== Proximity labeling by ACINUS lacking its RSB domain versus a YFP control in Arabidopsis thaliana seedlings ==

ACINUS is a conserved nuclear splicing regulator that forms a complex with SAP18 and SR45 (PININ forms a related complex in its place), and these complexes influence alternative splicing. Its RSB domain is thought to mediate binding to SR45 and SAP18. Seedlings expressing ACINUS without the RSB domain fused to the biotin ligase TurboID were given biotin, and biotinylated proteins were captured on streptavidin beads. These captures were compared with those from seedlings expressing TurboID fused to YFP from the ACINUS promoter.

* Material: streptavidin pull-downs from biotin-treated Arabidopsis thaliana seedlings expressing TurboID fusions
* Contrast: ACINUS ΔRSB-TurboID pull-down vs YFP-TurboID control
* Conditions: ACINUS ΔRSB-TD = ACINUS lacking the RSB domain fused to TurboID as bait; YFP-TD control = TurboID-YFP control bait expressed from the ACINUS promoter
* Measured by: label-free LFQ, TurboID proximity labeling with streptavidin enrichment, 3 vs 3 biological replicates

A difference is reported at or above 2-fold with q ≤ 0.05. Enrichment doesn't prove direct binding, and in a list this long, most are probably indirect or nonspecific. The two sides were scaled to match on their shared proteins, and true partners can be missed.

Of 1780 proteins compared, 112 were enriched.

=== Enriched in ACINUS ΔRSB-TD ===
gene or accession	protein id	name	factor
At2g02160	Q9ZUM0	Zinc finger CCCH domain-containing protein 17	18×
AT4G39680	AT4G39680	SAP domain-containing protein	15×
At3g12640	AT3G12640	RNA binding (RRM/RBD/RNP motifs) family protein	12×
AT1G70180	AT1G70180	Sterile alpha motif (SAM) domain-containing protein	8.8×
AT1G67580.2	AT1G67580.2	Protein kinase superfamily protein	7.1×
At5g28300	Q8H181	Trihelix transcription factor GTL2	7×
MOS11	Q9LZ08	Protein MODIFIER OF SNC1 11	6.2×
AT5G59830.2	AT5G59830.2	unknown protein	6×
RH46	Q9LYJ9	DEAD-box ATP-dependent RNA helicase 46	5.6×
At2g27285	AT2G27285	Coiled-coil domain-containing protein 55 (DUF2040)	5.5×
AFPH2	Q9SV55	AFP homolog 2	5.5×
At1g07660	P59259	Histone H4	5×
BIM1	Q9LEZ3	Transcription factor BIM1	4.9×
AT3G25840	AT3G25840	Protein kinase superfamily protein	4.8×
HTR2/At1g13370/At5g65350	P59226	Histone H3.1	4.7×
BPC2	Q9LDE2	Protein BASIC PENTACYSTEINE2	4.6×
PAIPP2	F4KE59	Protein PARALOG OF AIPP2	4.5×
AT1G58220.1	AT1G58220.1	Homeodomain-like superfamily protein	4.5×
At3g27700	Q9LVX1	Zinc finger CCCH domain-containing protein 41	4.4×
AT4G39160	AT4G39160	Homeodomain-like superfamily protein	4.3×
BHLH128	Q8H102	Transcription factor bHLH128	4.2×
OBE3	Q94B71	Protein OBERON 3	4.2×
SAC3A	F4IUY8	SAC3 family protein A	4.2×
At3g52120	Q94C11	SURP and G-patch domain-containing protein 1-like protein	3.9×
At3g46030/H2B/At5g59910/…	Q9LZT0	Histone H2B.7	3.9×
AT5G07940	AT5G07940	FUNCTIONS IN: molecular_function unknown	3.7×
At3g07790	AT3G07790	DGCR14-related	3.7×
At3g18640	Q9LIH5	Zinc finger CCCH domain-containing protein 38	3.6×
AT5G07980.1	AT5G07980.1	dentin sialophosphoprotein-related	3.6×
DPB	Q9FNY2	Transcription factor-like protein DPB	3.5×
AT1G73350	AT1G73350	unknown protein	3.5×
RH14	Q8H136	DEAD-box ATP-dependent RNA helicase 14	3.5×
TCP22	Q9C7G4	Transcription factor TCP22	3.4×
RRP45A	Q9LDM2	Exosome complex component RRP45A	3.4×
At5g53330	AT5G53330	Ubiquitin-associated/translation elongation factor EF1B protein	3.4×
SMP2	O23174	Pre-mRNA-splicing factor SLU7-B	3.4×
PDP2	Q9SF36	PWWP domain-containing protein 2	3.3×
FREE1	Q9ASS2	Protein FREE1	3.3×
AT2G02570	AT2G02570	nucleic acid binding	3.3×
CSU2	F4HVZ5	Protein COP1 SUPPRESSOR 2	3.3×
BLH4/BLH2	Q94KL5	BEL1-like homeodomain protein 4	3.3×
At1g03280	AT1G03280	Transcription factor TFIIE, alpha subunit	3.2×
AT5G30490	AT5G30490	FUNCTIONS IN: molecular_function unknown	3.2×
BZIP16	Q501B2	bZIP transcription factor 16	3.2×
MLP423	Q93VR4	MLP-like protein 423	3.1×
At5g19920	AT5G19920	Transducin/WD40 repeat-like superfamily protein	3.1×
GBF1	P42774	G-box-binding factor 1	3.1×
AT1G31870.2	AT1G31870.2	unknown protein	3×
At1g50620	AT1G50620	RING/FYVE/PHD zinc finger superfamily protein	3×
KNAT3/KNAT4	P48000	Homeobox protein knotted-1-like 3	3×
DRT111	P42698	DNA-damage-repair/toleration protein 111	2.9×
EAF1A/EAF1B	F4J7T3	Chromatin modification-related protein EAF1 A	2.9×
CSU1	Q9SY88	E3 ubiquitin-protein ligase CSU1	2.9×
AT4G16330.1	AT4G16330.1	2-oxoglutarate (2OG) and Fe(II)-dependent oxygenase superfamily protein	2.8×
RBR1	Q9LKZ3	Retinoblastoma-related protein 1	2.8×
GT-2	Q39117	Trihelix transcription factor GT-2	2.8×
TIC	Q94KE2	Protein TIME FOR COFFEE	2.8×
At1g20670	AT1G20670	DNA-binding bromodomain-containing protein	2.8×
At4g24200	AT4G24200	Transcription elongation factor (TFIIS) family protein	2.8×
UBA2	P92974	Ubiquitin-activating enzyme E1 2	2.8×
THO2	F4IAT2	THO complex subunit 2	2.7×
RH35	Q9LU46	DEAD-box ATP-dependent RNA helicase 35	2.7×
GTE9	Q93YS6	Transcription factor GTE9	2.7×
At1g03140	AT1G03140	splicing factor Prp18 family protein	2.7×
AT3G58110.2	AT3G58110.2	unknown protein	2.7×
CAMTA2	Q6NPP4	Calmodulin-binding transcription activator 2	2.7×
CPN60B2	Q9LJE4	Chaperonin 60 subunit beta 2, chloroplastic	2.6×
At5g11430	AT5G11430	SPOC domain / Transcription elongation factor S-II protein	2.6×
At1g68185	AT1G68185	Ubiquitin-like superfamily protein	2.6×
At1g10580	AT1G10580	Transducin/WD40 repeat-like superfamily protein	2.6×
At2g19270	AT2G19270	AT2G19270 protein	2.6×
BHLH110	Q9SFZ3	Transcription factor bHLH110	2.6×
LTP5	Q9XFS7	Non-specific lipid-transfer protein 5	2.5×
AT5G11200	AT5G11200	DEAD/DEAH box RNA helicase family protein	2.5×
SUA	F4JCU0	SUPPRESSOR OF ABI3-5	2.5×
STA1	Q9ZT71	Protein STABILIZED1	2.4×
At3g03340	AT3G03340	LUC7 related protein	2.4×
CLPC2	Q9SXJ7	Chaperone protein ClpC2, chloroplastic	2.4×
SKIP	O80653	SNW/SKI-interacting protein	2.4×
SMP1	Q9SHY8	Pre-mRNA-splicing factor SLU7-A	2.4×
PCFS4	Q0WPF2	Polyadenylation and cleavage factor homolog 4	2.4×
At2g20330	AT2G20330	Transducin/WD40 repeat-like superfamily protein	2.4×
IDD5	Q9ZUL3	Protein indeterminate-domain 5, chloroplastic	2.4×
CYP18-2	Q9SIH1	Peptidyl-prolyl cis-trans isomerase CYP18-2	2.4×
At1g01350/At5g06420	Q8GX84	Zinc finger CCCH domain-containing protein 1	2.3×
AT3G48050.2	AT3G48050.2	BAH domain	2.3×
VHA-F	Q9ZQX4	V-type proton ATPase subunit F	2.2×
AT3G12080	AT3G12080	GTP-binding family protein	2.2×
MAM1	Q9FG67	Methylthioalkylmalate synthase 1, chloroplastic	2.2×
ALY3	Q94EH8	THO complex subunit 4C	2.2×
At3g51140	AT3G51140	Protein of unknown function (DUF3353)	2.2×
ARS1	Q9M8S7	Protein ABA AND ROS SENSITIVE 1	2.1×
At1g12800	AT1G12800	Nucleic acid-binding, OB-fold-like protein	2.1×
At4g17560	Q8W463	Large ribosomal subunit protein bL19cz	2.1×
CPN60A1	P21238	Chaperonin 60 subunit alpha 1, chloroplastic	2.1×
At5g16150	Q56ZZ7	Plastidic glucose transporter 4	2.1×
RH26	Q9FNM7	DEAD-box ATP-dependent RNA helicase 26	2.1×
CPN60B1	P21240	Chaperonin 60 subunit beta 1, chloroplastic	2.1×
At2g16860	AT2G16860	GCIP-interacting family protein	2×
TOUSLED	Q39238	Serine/threonine-protein kinase TOUSLED	2×
SEU	Q8W234	Transcriptional corepressor SEUSS	2×

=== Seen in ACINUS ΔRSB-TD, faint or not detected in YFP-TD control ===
gene or accession	protein id	name	replicates detected
AT1G80940	AT1G80940	unknown protein	3/3
At5g13970	AT5G13970	unknown protein	3/3
AT5G09390	AT5G09390	CD2-binding protein-related	3/3
At1g62000	Q39168	UPF0540 protein At1g62000	3/3
AT5G52530	AT5G52530	dentin sialophosphoprotein-related	3/3
At5g48680	AT5G48680	Sterile alpha motif (SAM) domain-containing protein	3/3
AT4G37210	AT4G37210	Tetratricopeptide repeat (TPR)-like superfamily protein	3/3
MYC2	Q39204	Transcription factor MYC2	3/3
FLAP1	Q8RWI0	FLUCTUATING-LIGHT-ACCLIMATION protein 1, chloroplastic	3/3
HULK1	Q9LEY4	Protein HUA2-LIKE 1	3/3
GLX1	O65398	Lactoylglutathione lyase GLX1	3/3

The proteins labeled more by the truncated bait are mostly nuclear: CCCH zinc-finger and SAP-domain proteins, core histones H4, H3.1 and H2B, and transcription factors such as BIM1, BPC2, KNAT3/KNAT4 and several bHLH proteins.